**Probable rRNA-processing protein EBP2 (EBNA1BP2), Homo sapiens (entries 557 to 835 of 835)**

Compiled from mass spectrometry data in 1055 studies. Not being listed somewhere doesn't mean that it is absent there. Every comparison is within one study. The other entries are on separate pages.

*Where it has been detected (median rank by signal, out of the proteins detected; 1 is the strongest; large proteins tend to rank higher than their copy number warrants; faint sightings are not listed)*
• pancreatic tumor; no. 3200 of 8200 (2 studies, 3200 to 3300)
• gingival fibroblasts (Homo sapiens with Human alphaherpesvirus 1); no. 2600 of 5200 (1 study)
• spleen; no. 2000 of 3200 (1 study)
• retinal pigment epithelium; no. 3000 of 7100 (1 study)
• WaGa cells (Homo sapiens with Merkel cell polyomavirus); no. 2300 of 4000 (1 study)
• bone marrow mesenchymal stromal cells; no. 2500 of 4800 (2 studies, 2400 to 2700)
• cultured breast cell line; no. 3000 of 6900 (1 study)
• skin fibroblasts; no. 2400 of 4400 (7 studies, 1100 to 2900)
• iPSC-derived endothelial cells; no. 3000 of 6700 (1 study)
• melanoma; no. 3200 of 7400 (2 studies, 2100 to 4200)
• lung; no. 3200 of 7300 (4 studies, 2200 to 4000)
• granulosa cells; no. 2700 of 5200 (2 studies, 2100 to 3200)
• IMR-32 cells; no. 2100 of 3200 (1 study)
• LOUCY cells; no. 2300 of 3600 (1 study)
• iPSC-derived macrophages; no. 3200 of 7200 (2 studies, 2900 to 3600)
• bronchial epithelial cells; no. 2600 of 4600 (2 studies, 1300 to 3800)
• skin; no. 2700 of 5000 (2 studies, 2100 to 3200)
• SaOS-2 cells; no. 2800 of 5400 (2 studies, 1300 to 4300)
• adipose-derived stem cells; no. 2100 of 3100 (1 study)
• UPMD2 cells; no. 2200 of 3200 (1 study)
• placenta barrier model; no. 3300 of 7000 (1 study)
• synovial membrane; no. 3300 of 7000 (1 study)
• craniopharyngioma; no. 2900 of 5300 (1 study)
• monocytes; no. 2500 of 3900 (1 study)
• liver; no. 3000 of 5300 (5 studies, 2500 to 4900)
• colon; no. 2700 of 4400 (3 studies, 2300 to 3000)
• pancreatic islets; no. 3100 of 5800 (2 studies, 2300 to 4000)
• intermediate monocytes; no. 2600 of 4100 (1 study)
• LGG275 astrocytoma cells; no. 3000 of 5300 (1 study)
• dermal lymphatic endothelial cells; no. 2800 of 4600 (1 study)
• organotypic epidermis; no. 3400 of 6700 (1 study)
• cultured adipocytes; no. 3200 of 6000 (1 study)
• patient-derived glioblastoma cells; no. 2700 of 4100 (1 study)
• skin organoid epidermis; no. 3600 of 7100 (1 study)
• liver metastasis; no. 3700 of 7000 (1 study)
• dental pulp stem cells; no. 3000 of 4400 (1 study)
• NCI-H660 cells; no. 4400 of 9500 (1 study)
• transplanted colon organoids; no. 3200 of 4700 (1 study)
• brain organoids (Homo sapiens with Oropouche virus); no. 3400 of 5200 (1 study)
• bile duct; no. 3200 of 4600 (1 study)
• enteroids; no. 3800 of 6300 (1 study)
• liver spheroids; no. 3900 of 5900 (1 study)
• cardiac organoids; no. 4100 of 6600 (1 study)
• HFFF-TERT fibroblasts (Homo sapiens with human cytomegalovirus); no. 3900 of 5800 (1 study)
• jejunal mucosa; no. 4200 of 6400 (1 study)
• vertebra; no. 3900 of 5700 (1 study)
• prefrontal cortex; no. 4900 of 8500 (1 study)
• intestinal organoid monolayers (Homo sapiens with microbial community); no. 4300 of 6300 (1 study)
• head and neck squamous cell carcinoma tumor; no. 5200 of 9200 (1 study)

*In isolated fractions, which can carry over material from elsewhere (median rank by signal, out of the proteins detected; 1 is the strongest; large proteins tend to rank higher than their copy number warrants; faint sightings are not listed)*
• HCT116 cells, nucleoli; no. 69 of 970 (1 study)
• RPE1 cells, chromatin; no. 160 of 4600 (1 study)
• Huh7 cells, nucleus; no. 190 of 4200 (1 study)
• foreskin fibroblasts, nucleus; no. 210 of 4500 (1 study)
• H1299 cells, nuclear inclusions; no. 200 of 3300 (1 study)
• HAP1 cells, nucleus; no. 190 of 2400 (1 study)
• Huh7 cells, polysomes (Homo sapiens with Zika virus); no. 130 of 960 (1 study)
• Huh7 cells, polysomes (Homo sapiens with Poliovirus); no. 140 of 990 (1 study)
• KU812 cells, RNA-binding proteome; no. 160 of 1400 (1 study)
• Huh7 cells, polysomes (Homo sapiens with Dengue virus); no. 140 of 880 (1 study)
• Huh7 cells, polysomes; no. 150 of 990 (1 study)
• RPE1 cells, DNA-protein cross-links; no. 240 of 2200 (1 study)
• HEK293 cells, chromatin; no. 350 of 4500 (1 study)
• HEK293T cells, microsomes; no. 420 of 6400 (1 study)
• MDA-MB-231 cells, nucleus; no. 370 of 4600 (1 study)
• U2OS cells, microtubule-enriched residue; no. 310 of 2800 (1 study)
• HEK293 cells, Sarkosyl-soluble fraction; no. 350 of 3300 (1 study)
• HEK293 cells, polysome fractions 11-20; no. 300 of 2300 (1 study)
• naive pluripotent stem cells, chromatin; no. 470 of 5600 (1 study)
• KBM-7 cells, chromatin; no. 440 of 3200 (1 study)
• coronary artery endothelial cells, nucleus; no. 270 of 1200 (1 study)
• HCT116 cells, membranes; no. 390 of 2400 (1 study)
• HL-60 cells, nucleus; no. 350 of 1900 (1 study)
• SU-DHL-5 cells, chromatin; no. 500 of 3400 (1 study)
• fibroblasts, nucleus; no. 710 of 6600 (1 study)
• fibroblasts, nucleus (Homo sapiens with Murine respirovirus); no. 760 of 6600 (1 study)
• HEK293F cells, nucleus; no. 670 of 5100 (1 study)
• IMR-90 cells, insoluble fraction; no. 840 of 7300 (1 study)
• rhabdomyosarcoma cells, membranes; no. 660 of 4500 (1 study)
• iPSC-derived cardiac fibroblast matrix, decellularized extracellular matrix; no. 750 of 5700 (1 study)
• U2OS cells, nucleus; no. 490 of 2300 (2 studies, 450 to 520)
• pancreatic cancer cell lines, nucleus; no. 540 of 2800 (1 study)
• HCT116 cells, nucleus; no. 580 of 3100 (4 studies, 200 to 1200)
• HEK293 cells, polysome fractions 9-10; no. 590 of 2900 (1 study)
• engineered vascular tissue, ECM-enriched extract (guanidine); no. 980 of 7800 (1 study)
• U2OS cells, chromatin; no. 790 of 4400 (2 studies, 140 to 1400)
• HEK293 cells, nucleoplasm; no. 820 of 3700 (2 studies, 460 to 1200)
• NGP cells, plasma membrane; no. 1000 of 5500 (1 study)
• BEAS-2B cells, nucleus; no. 830 of 3600 (1 study)
• lung cancer cell lines, culture medium; no. 1000 of 4100 (1 study)
• HCT116 cells, cytoplasm; no. 900 of 3200 (1 study)
• pancreatic cancer cell lines, culture medium; no. 1100 of 4100 (1 study)
• colorectal cancer cell lines, culture medium; no. 1100 of 4100 (1 study)
• SK-N-AS cells, plasma membrane; no. 1200 of 4400 (1 study)
• metastatic melanoma tissue, extracellular vesicles; no. 1500 of 6000 (1 study)
• glioblastoma cells, mitochondria-associated membranes; no. 2000 of 7500 (1 study)
• engineered vascular tissue, soluble extract; no. 2100 of 8100 (1 study)

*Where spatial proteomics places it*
• nucleus; U2OS cells, NCI-H1568 cells, NCI-H1975 cells, NCI-H2009 cells, NCI-H727 cells, SGBS adipocytes, SGBS preadipocytes, CFBE41o- cells
• nucleus, including nucleolus; HCC827 cells, MCF7 cells, NCI-H322 cells, U251 cells

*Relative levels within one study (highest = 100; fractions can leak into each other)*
• hepatic stellate cells 100, Kupffer cells 85, liver sinusoidal endothelial cells 78, hepatocytes 18
• PLB-985 cells 100, Kasumi-1 cells 79, KG-1 cells 79, HEL92.1.7 cells 73, down to SET-2 cells 30
• G-361 cells 100, A375 cells 77, SK-MEL-3 cells 68, SH-4 cells 48, down to RPMI-7951 cells 46
• KYSE-270 cells 100, SU.86.86 cells 56, COR-L24 cells 41, TT cells 32
• induced pluripotent stem cells 100, iPSC-derived endothelial cells 24, HUVEC 17
• HCT116 cells 100, U2OS cells 71, HEK293T cells 69, RPE1 cells 49
• SNU-182 cells 100, HLE cells 68, PH5CH hepatocytes 64, HepG2 cells 61, down to Hep3B cells 39
• K562 cells 100, NCI-H2030 cells 81, A431 cells 76, LPS141 cells 76, down to MCF7 cells 47
• SNU-182 cells 100, PH5CM-LTb1 cells 70, HLE cells 68, PH5CH cells 64, down to Hep3B cells 39
• GIN28 cells 100, GIN8 cells 74, astrocytes 64, GIN31 cells 36
• K562 cells 100, NOMO-1 cells 40, MOLM-16 cells 31
• fractions of HEK293T cells: microsomes 100, REEP5-positive ER membrane vesicles 24, whole 23
• fractions of HEK293T cells: microsomes 100, SEC61b-positive ER membrane vesicles 42, whole 24

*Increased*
• ITM2B knockdown vs control [migrasomes purified from human 786-O renal carcinoma cells]: 2x (n=3)
• HIV-1 and SARS-CoV-2 co-infection vs mock [primary human brain astrocytes cultured from healthy cortical tissue]: 1.3x (n=3)
• EBV infection (2 days) vs uninfected [primary B cells isolated from human peripheral blood and cultured]: 1.3x (n=3)
• EBV infection (4 days) vs uninfected [primary B cells isolated from human peripheral blood and cultured]: 1.5x (n=3)
• adipogenic differentiation (14 days) vs undifferentiated [human bone marrow-derived mesenchymal stromal cells expanded in culture]: 1.9x (n=5)
• primary colorectal carcinoma vs normal adjacent mucosa [colon tissue of patients with metastatic colorectal cancer]: 2.7x (n=4)
• colorectal cancer tumor vs adjacent normal tissue [colon tissue from colorectal cancer patients]: 2.2x (n=45)
• colorectal adenocarcinoma vs matched benign colonic mucosa [colorectal adenocarcinoma tissue of colorectal cancer patients vs colonic mucosa of colorectal cancer patients]: 2.1x (n=15)
• cysteine vs untreated [human cultured cells]: 1.5x (n=3)
• cPDS vs untreated [human HEK293T cells]: 1.5x (n=5)
• narciclasine (24 h) vs DMSO [human HMC3 microglial cells]: 1.6x (n=3)
• 25 µM mitragynine (24 h) vs DMSO vehicle [human HT-29 colorectal adenocarcinoma cells]: 1.8x (n=5)
• 50 µM mitragynine (24 h) vs DMSO vehicle [human HT-29 colorectal adenocarcinoma cells]: 2x (n=5)
• MERS-CoV infection (24 h) vs mock [human Huh7 hepatoma cells]: 1.3x (n=3)
• poliovirus (3 h) vs mock [polysomes isolated from human Huh7 cells]: 2.1x (n=3)
• poliovirus (4 h) vs mock [polysomes isolated from human Huh7 cells]: 1.9x (n=3)
• FAM134A/B/C triple knockout vs wild type [day-12 induced neurons derived from human H9 embryonic stem cells]: 1.4x (n=3)
• FAM134A/B/C and TEX264 quadruple knockout vs wild type [day-12 induced neurons derived from human H9 embryonic stem cells]: 1.3x (n=3)
• FAM134A/B/C, TEX264 and CCPG1 quintuple knockout vs wild type [day-12 induced neurons derived from human H9 embryonic stem cells]: 1.8x (n=3)
• CCPG1 loss added to FAM134A/B/C and TEX264 quadruple knockout (quintuple vs quadruple knockout) [day-12 induced neurons derived from human H9 embryonic stem cells]: 1.3x (n=3)
• iPSC 201B7 vs parental dermal fibroblasts [human induced pluripotent stem cells 201B7 vs human dermal fibroblasts HDF1388 in culture]: 2x (n=3)
• day 5 vs day 3 of doxycycline-induced NGN3 differentiation [human NGN3-inducible iPSC-derived neurons (NGN3m line) differentiated in culture]: 1.7x (n=3)
• chronic BRAF-inhibitor resistant vs parental, both DMSO-treated [human K029A melanoma cells]: 1.4x (n=3)
• hepatocellular carcinoma tumor vs adjacent non-tumor tissue [liver tissue from patients with hepatocellular carcinoma]: 2.4x (n=124)
• hepatocellular carcinoma tumor vs adjacent non-tumorous liver [immune cell-depleted cell pellets (tumor, hepatocyte and stromal cells) from liver tissue of patients with hepatocellular carcinoma]: 2.3x (n=29)
• lung tumor vs normal tumor-adjacent tissue [lung tissue of non-small cell lung cancer patients]: 1.5x (n=25)
• stimulation (anti-CD3/CD28, IL-12, IL-18, 18 h) vs IL-2 only [IL-2 expanded human MAIT cells isolated from blood and cultured]: 1.8x (n=4)
• 12 h after enzymatic dissociation vs undissociated monolayer [human induced pluripotent stem cell-derived retinal pigment epithelium monolayers]: 1.4x (n=3)
• 48 h after enzymatic dissociation vs undissociated monolayer [human induced pluripotent stem cell-derived retinal pigment epithelium monolayers]: 1.4x (n=3)
• 10 µM TBBPA vs DMSO (8 days) [in vitro differentiated human SGBS adipocytes]: 2.1x (n=4)
• chronic vs acute stimulation at day 8 [in vitro stimulated primary human T cells]: 2.6x (n=3)
• H2O2 (60 min) vs untreated [chromatin fraction of human U2OS cells]: 1.6x (n=4)
• TNF plus Smac mimetic plus IDN-6556 (7 h) vs untreated [culture supernatant of human U937 cells]: quantified only in necroptosis 7h (n=4)

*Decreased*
• 22Rv1 prostate cancer cells vs benign RWPE-1 cells, both in MEM [human 22Rv1 prostate cancer cells vs human RWPE-1 benign prostate epithelial cells]: 2.2x (n=3)
• A922500 (DGAT1 inhibitor, 72 h) vs untreated [human A375 melanoma cells]: 1.6x (n=3)
• osteogenic induction for 14 days vs growth medium (day 0), mock control cells [human ASC/TERT1 adipose-derived mesenchymal stem cells carrying an empty vector]: 2.2x (n=3)
• osteogenic induction for 14 days vs growth medium (day 0), control shRNA cells [human ASC/TERT1 adipose-derived mesenchymal stem cells carrying a control shRNA vector]: 1.8x (n=3)
• 24 h after induction vs uninduced, both DMSO vehicle [chromatin fraction of human BLaER1 cells]: 1.8x (n=3)
• paraquat (100 µM, 24 h) vs untreated [primary human brain microvascular endothelial cells]: 3.2x (n=3)
• prototypic OROV BeAn infection vs mock [brain organoids derived from human induced pluripotent stem cells]: 2.7x (n=3)
• day 25 vs day 0 of differentiation [human cerebral organoids derived from stem cells]: 1.5x (n=4)
• day 43 vs day 0 of differentiation [human cerebral organoids derived from stem cells]: 1.7x (n=4)
• day 70 vs day 0 of differentiation [human cerebral organoids derived from stem cells]: 2.1x (n=4)
• day 120 vs day 0 of differentiation [human cerebral organoids derived from stem cells]: 2x (n=4)
• cortical organoids (IDMA medium) vs undifferentiated iPSCs [10-week cortical organoids differentiated from human induced pluripotent stem cells vs human induced pluripotent stem cells (UCLiOO017-A-1 line)]: 15x (n=3)
• cortical organoids (BrainPhys medium) vs undifferentiated iPSCs [10-week cortical organoids differentiated from human induced pluripotent stem cells vs human induced pluripotent stem cells (UCLiOO017-A-1 line)]: 45x (n=3)
• STM METTL3 inhibitor vs DMSO [cultured human cells]: 1.3x (n=4)
• LIN28B siRNA vs non-targeting control siRNA [human Daoy medulloblastoma cells]: 1.7x (n=3)
• 14 days of differentiation (PBS) vs undifferentiated [human neural stem cells differentiated in culture for 14 days vs human neural stem cells in culture]: 2.9x (n=3)
• 30 days of differentiation vs undifferentiated stem cells [human neocortex-derived neuroepithelial stem cell cultures]: 3.1x (n=3)
• 60 days of differentiation vs undifferentiated stem cells [human neocortex-derived neuroepithelial stem cell cultures]: 3.2x (n=3)
• 90 days of differentiation vs undifferentiated stem cells [human neocortex-derived neuroepithelial stem cell cultures]: 2.6x (n=3)
• doxycycline-induced EWSR1-FLI1 knockdown vs untreated [human EW-7 Ewing sarcoma cells with doxycycline-inducible EWSR1-FLI1 shRNA]: 1.5x (n=3)
• YRDC knockdown vs control knockdown, both in high threonine medium [human GSC456 glioblastoma stem cells]: 1.4x (n=4)
• Httex1 72Q-GFP vs GFP alone [urea-soluble insoluble fraction of human HEK293 cells transfected with huntingtin exon 1 constructs]: 1.5x (n=3)
• AAV5 triple transfection (72 h) vs mock transfection [human FreeStyle 293-F (HEK293) suspension cells]: 1.6x (n=3)
• chronic heat stress 39 °C for 4 days vs 37 °C, Hsp90α knockout [human HEK293T cells]: 1.6x (n=3)
• chronic heat stress 39 °C for 4 days vs 37 °C, Hsp90β knockout [human HEK293T cells]: 1.5x (n=3)
• cysteine-free medium vs complete medium (24 h) [human HEK293T cells]: 1.7x (n=4)
• 14 days on 2D polystyrene vs day 0 [CD34-positive hematopoietic stem cells from mobilized peripheral blood of healthy donors, expanded in vitro]: 1.7x (n=4)
• 14 days on 3D PDMS scaffolds vs day 0 [CD34-positive hematopoietic stem cells from mobilized peripheral blood of healthy donors, expanded in vitro]: 1.9x (n=4)
• day 12 of hepatogenic differentiation vs day 0 undifferentiated [human induced pluripotent stem cells undergoing hepatogenic differentiation]: 3.3x (n=4)
• day 12 of HC3X differentiation vs day 0 undifferentiated [human induced pluripotent stem cells undergoing hepatogenic differentiation]: 4.3x (n=4)
• follistatin vs untreated [human embryonic stem cell-derived skeletal muscle myotubes (GENEA016 line) differentiated in culture]: 1.6x (n=3)
• sodium butyrate plus IL-5 (5 days) vs undifferentiated [human HL-60 clone 15 cells]: 1.5x (n=4)
• ionizing radiation-induced senescence vs proliferating cells [human hTERT RPE-1 retinal pigment epithelial cells]: 2.2x (n=4)
• SARS-CoV infection (24 h) vs mock [human Huh7 hepatoma cells]: 1.5x (n=3)
• SARS-CoV infection (48 h) vs mock [human Huh7 hepatoma cells]: 1.5x (n=3)
• day 7 vs day 0 of differentiation [human imBMEP-A immortalized bone marrow erythroid progenitor cells]: 1.7x (n=8)
• Ngn2-induced neurons (18 days) vs hiPSCs [human hiPSC-derived Ngn2-induced neurons vs human hiPSCs]: 2.6x (n=2)
• day 2 vs day 0 of neuronal differentiation [H9 human embryonic stem cells differentiating into induced neurons by NGN2 induction]: 1.6x (n=2)
• day 4 vs day 0 of neuronal differentiation [H9 human embryonic stem cells differentiating into induced neurons by NGN2 induction]: 1.9x (n=2)
• day 6 vs day 0 of neuronal differentiation [H9 human embryonic stem cells differentiating into induced neurons by NGN2 induction]: 2x (n=2)
• day 8 vs day 0 of neuronal differentiation [H9 human embryonic stem cells differentiating into induced neurons by NGN2 induction]: 3.2x (n=2); this study has 2 more such comparisons
• day 7 of neuronal induction vs undifferentiated iPSCs [human iPSC-derived cells carrying doxycycline-inducible NGN2, cultured feeder-free]: 3x (n=3)
• day 14 of neuronal induction vs undifferentiated iPSCs [human iPSC-derived cells carrying doxycycline-inducible NGN2, cultured feeder-free]: 3.6x (n=3)
• day 60 vs day 5 of maturation, cTnC D65A mutant [human iPSC-derived cardiomyocytes]: 17x (n=3)
• iPSC-derived endothelial cells (day 21) vs undifferentiated iPSCs [human iPSC-derived endothelial cells vs human induced pluripotent stem cells]: 3.6x (n=3)
• day 17 of differentiation vs day 0 [human induced pluripotent stem cells differentiated into keratinocytes in culture]: 2.1x (n=5)
• day 7 of neuronal differentiation vs undifferentiated iPSCs [human KOLF2.1J iPSCs differentiated into neurons in culture]: 1.6x (n=5)
• day 10 of neuronal differentiation vs undifferentiated iPSCs [human KOLF2.1J iPSCs differentiated into neurons in culture]: 2.7x (n=5)
• day 14 of neuronal differentiation vs undifferentiated iPSCs [human KOLF2.1J iPSCs differentiated into neurons in culture]: 3.4x (n=5)
• day 21 of neuronal differentiation vs undifferentiated iPSCs [human KOLF2.1J iPSCs differentiated into neurons in culture]: 3.7x (n=5)
• day 28 of neuronal differentiation vs undifferentiated iPSCs [human KOLF2.1J iPSCs differentiated into neurons in culture]: 4x (n=5)
• day 3 vs day 0 of doxycycline-induced NGN3 differentiation [human NGN3-inducible iPSC-derived neurons (NGN3m line) differentiated in culture]: 1.6x (n=3)
• HSV-1 (MOI 0.1, 5 days) vs mock infection [human iPSC-derived (KOLF2.1J) neurons differentiated for 21 days]: 1.7x (n=3)
• HSV-1 (MOI 1, 5 days) vs mock infection [human iPSC-derived (KOLF2.1J) neurons differentiated for 21 days]: 1.7x (n=3)
• day 13 of differentiation vs day 0 iPSCs [human Ff-I01 iPSCs differentiated into hepatocyte-like cells in 2D culture]: 1.4x (n=3)
• day 21 of differentiation vs day 0 iPSCs [human Ff-I01 iPSCs differentiated into hepatocyte-like cells in 2D culture]: 2.1x (n=3)
• apical-out suspension culture vs Matrigel culture, both in differentiation medium for 6 days [human jejunal enteroids derived from adult stem cells]: 3.7x (n=4)
• MYLIP knockdown vs non-targeting control [lysosomes isolated by Lyso-IP from human K562 CRISPRi cells (total lysosomal extract)]: 1.4x (n=3)
• ATP6V1E1 knockdown vs non-targeting control [lysosomes isolated by Lyso-IP from human K562 CRISPRi cells (total lysosomal extract)]: 2.1x (n=3)
• hepatocellular carcinoma vs intrahepatic cholangiocarcinoma on normal liver [fresh-frozen tumour tissue from patients with liver or bile duct cancers]: 2.2x (n=6)
• LNCaP prostate cancer cells vs benign RWPE-1 cells, both in MEM [human LNCaP prostate cancer cells vs human RWPE-1 benign prostate epithelial cells]: 1.5x (n=3)
• 10 nM R1881 vs ethanol vehicle [human LNCaP cells grown in charcoal-stripped serum medium]: 1.6x (n=3)
• day 15 of differentiation vs day 0, wild type [human LUHMES cells differentiated towards neurons in culture]: 4.2x (n=3)
• TGF-β1 (10 days) vs untreated [human MCF10A cells]: 1.3x (n=2)
• fixed for 24 h (1) vs fresh [single human MDA cells]: 1.6x (n=19)
• palbociclib (7 days) vs DMSO, in serum-containing medium [human MDA-MB-231 breast cancer cells]: 2.1x (n=2)
• palbociclib (7 days) vs DMSO, serum-free medium for the last 24 h [human MDA-MB-231 breast cancer cells]: 1.8x (n=3)
• actinomycin D (18 h) vs untreated [human MDA-MB-231 breast cancer cells]: 1.8x (n=5)
• BMH-21 (18 h) vs untreated [human MDA-MB-231 breast cancer cells]: 1.6x (n=5)
• TR-57 (150 nM, 48 h) vs DMSO vehicle [human MDA-MB-231 triple-negative breast cancer cells]: 1.7x (n=11)
• PMA vs untreated [human MO3.13 oligodendroglial cell line]: 2.4x (n=3)
• IGF1 supplementation vs none, day 7 of differentiation [primary human myotubes differentiated in culture from skeletal muscle myoblasts in serum-free medium]: 1.6x (n=4)
• IGF1 supplementation vs none, day 8 of differentiation [primary human myotubes differentiated in culture from skeletal muscle myoblasts in serum-free medium]: 1.9x (n=4)
• IGF1 supplementation vs none, day 9 of differentiation [primary human myotubes differentiated in culture from skeletal muscle myoblasts in serum-free medium]: 1.7x (n=4)
• IGF1 supplementation vs none, day 10 of differentiation [primary human myotubes differentiated in culture from skeletal muscle myoblasts in serum-free medium]: 1.9x (n=4)
• day 10 vs day 1 of differentiation, with IGF1 [primary human myotubes differentiated in culture from skeletal muscle myoblasts in serum-free medium]: 1.5x (n=4)
• ONECUT2 induction with doxycycline vs uninduced [human NCI-H510 small cell lung cancer cells with doxycycline-inducible ONECUT2]: 1.8x (n=4)
• day 21 neural stem cells vs day 0 iPSCs [3D neural stem cell spheroids derived from human SBAD2 iPSCs by neural induction vs human SBAD2 induced pluripotent stem cells]: 2.9x (n=5)
• wheldone (1 µM, 24 h) vs DMSO [human OV231 ovarian cancer cells]: 1.6x (n=3)
• 5 uM brequinar (24 h) vs DMSO [human PaTu-8902 pancreatic cancer cells]: 1.7x (n=3)
• 500 nM brequinar (7 days) vs DMSO [human PaTu-8902 pancreatic cancer cells]: 1.8x (n=3)
• 5 uM brequinar (7 days) vs DMSO [human PaTu-8902 pancreatic cancer cells]: 4.2x (n=3)
• 5 uM brequinar (24 h) vs DMSO [human PaTu-8988T pancreatic cancer cells]: 1.6x (n=3)
• PC3 prostate cancer cells vs benign RWPE-1 cells, both in MEM [human PC3 prostate cancer cells vs human RWPE-1 benign prostate epithelial cells]: 2.4x (n=3)
• STAU1 knockdown vs control [human RD embryonal rhabdomyosarcoma cells]: 1.6x (n=3)
• day 3 vs day 0 of neuronal induction, 2D culture [human ReNcell neural stem cells differentiated into neurons]: 1.4x (n=2)
• day 8 vs day 0 of neuronal induction, 2D culture [human ReNcell neural stem cells differentiated into neurons]: 2.2x (n=2)
• day 18 vs day 0 of neuronal induction, 2D culture [human ReNcell neural stem cells differentiated into neurons]: 2.3x (n=2)
• day 3 vs day 0 of neuronal induction, 3D culture [human ReNcell neural stem cells differentiated into neurons]: 1.6x (n=2); this study has 2 more such comparisons
• palbociclib alone (enlarged) vs palbociclib plus Torin1 for 6 days [human RPE1 cells arrested in G1 with palbociclib]: 1.5x (n=3)
• 6 h recovery vs no recovery after 1.75 mM formaldehyde, wild type [DNA-cross-linked proteins purified (PxP) from human RPE1 cells]: 6.6x (n=3)
• 6 h recovery vs no recovery after 1.75 mM formaldehyde, CSB knockout [DNA-cross-linked proteins purified (PxP) from human RPE1 cells]: 7.7x (n=3)
• differentiated vs undifferentiated, wild type [human SH-SY5Y neuroblastoma cells]: 1.6x (n=3)
• retinoic acid in 10% FBS for 6 days vs undifferentiated [human SH-SY5Y neuroblastoma cells]: 1.8x (n=3)
• retinoic acid then retinoic acid plus TPA in 10% FBS for 6 days vs undifferentiated [human SH-SY5Y neuroblastoma cells]: 1.7x (n=3)
• retinoic acid in 3% FBS for 6 days vs undifferentiated [human SH-SY5Y neuroblastoma cells]: 1.8x (n=3)
• retinoic acid then retinoic acid plus TPA in 3% FBS for 6 days vs undifferentiated [human SH-SY5Y neuroblastoma cells]: 2.1x (n=3)
• hypoxia vs normoxia, both at pH 6.4 [human SW1222 colorectal cancer cells]: 1.6x (n=3)
• oxaliplatin vs untreated, both with scramble siRNA [human SW620 colorectal cancer cells]: quantified only in siScramble (n=3)
• oxaliplatin vs untreated, both with OGT knockdown [human SW620 colorectal cancer cells]: quantified only in siOGT (n=3)
• PMA-differentiated M0 macrophages vs undifferentiated THP-1 monocytes [PMA-differentiated human THP-1 macrophages vs human THP-1 cells]: 1.5x (n=3)
• DON vs untreated [human U1 promonocytic cells latently infected with HIV-1]: 1.7x (n=3)
• DON plus prostratin vs untreated [human U1 promonocytic cells latently infected with HIV-1]: 1.7x (n=3)
• DON vs untreated [human U937 promonocytic cells]: 2.5x (n=3)
• DON plus prostratin vs untreated [human U937 promonocytic cells]: 2.6x (n=3)

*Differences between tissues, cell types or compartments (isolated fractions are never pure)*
• embryonal carcinoma cells vs foreskin fibroblasts [Homo sapiens]: 6.9x higher (n=3)
• primary adipocytes vs stromal vascular fraction [Homo sapiens]: 2.1x lower (n=7)
• nucleus vs cytosol, resting cells [Homo sapiens CD4+ T cells]: 8x higher (n=3)
• nucleus vs cytoplasm in mock-infected cells [Homo sapiens cultured cells]: 210x higher (n=4)
• embryonic stem cells vs foreskin fibroblasts [Homo sapiens]: 5.1x higher (n=3)
• FOXJ1-positive vs FOXJ1-negative epithelium [laser-microdissected epithelial cells from human fallopian tube lesions and high-grade serous carcinoma]: 1.8x lower (n=25)
• fibroblasts vs iPSCs [Homo sapiens]: 1.4x lower (n=3)
• nuclear vs cytoplasmic fraction, mock-infected [Homo sapiens foreskin fibroblasts]: quantified only in Nucleus mock (n=3)
• HCT116 vs HCT15 cells, both with BSA vehicle [Homo sapiens]: 1.5x higher (n=6)
• nuclear fraction vs cytoplasmic fraction [Homo sapiens HEK293F cells]: 13x higher (n=4)
• microsomes vs cell lysate [human HEK293T cells expressing cleavable epitope-tagged REEP5]: 4.2x higher (n=3)
• microsomes vs cell lysate [human HEK293T cells expressing cleavable epitope-tagged SEC61b]: 3.8x higher (n=3)
• hepatic stellate cells vs hepatocytes [Homo sapiens]: 5.2x higher (n=3)
• HT-29 cells vs iPSCs [Homo sapiens]: 1.5x higher (n=3)
• HUVECs vs iPSCs [Homo sapiens]: 4.3x lower (n=3)
• hiPS cells vs HEK293 cells, both carrying inducible KRAB-dCas9 [Homo sapiens]: 2.1x lower (n=3)
• neurites vs somata, wild-type ZNF804A [Homo sapiens iPSC-derived cortical neurons]: 2.7x lower (n=5)
• KURAMOCHI vs OVSAHO cells [Homo sapiens]: 1.5x lower (n=6)
• KURAMOCHI vs CAOV3 cells [Homo sapiens]: 1.5x lower (n=6)
• liver sinusoidal endothelial cells vs hepatocytes [Homo sapiens]: 3.8x higher (n=3)
• MCF-7 vs HEK293 cells [Homo sapiens]: 1.5x lower (n=3)
• nucleus vs whole cell input [human neural stem cells]: 1.9x higher (n=4)
• nucleus vs cytosol [human neural stem cells]: 2x higher (n=4)
• hSYN1::dTomato+ neurons vs SOX2::EGFP+ progenitors at day 40 [Homo sapiens]: 1.3x lower (n=3)
• RKO cells vs iPSCs [Homo sapiens]: 1.5x higher (n=3)

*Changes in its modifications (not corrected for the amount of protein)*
• K157 acetylation (Q99848): KANSL2 knockout vs wild type [human JJN3 multiple myeloma cells]: 1.5x higher (n=4)
• S164 phosphorylation (Q99848): vvDD-IL2 vaccinia virus infection vs mock [human PANC-1 pancreatic carcinoma cells]: 1.4x lower (n=4)
• S270 phosphorylation (Q99848): DYRK1B-SFB overexpression (doxycycline, 36 h) vs DYRK1B control line [human RPE1 epithelial cells]: 1.8x lower (n=2)
• S270 phosphorylation (Q99848): DYRK1A(WT)-SFB overexpression vs parental [human RPE-1 retinal pigment epithelial cells]: 2x lower (n=4)
• S270 phosphorylation (Q99848): kinase-dead DYRK1A(K188R)-SFB vs wild-type DYRK1A-SFB overexpression [human RPE-1 retinal pigment epithelial cells]: 1.6x higher (n=4)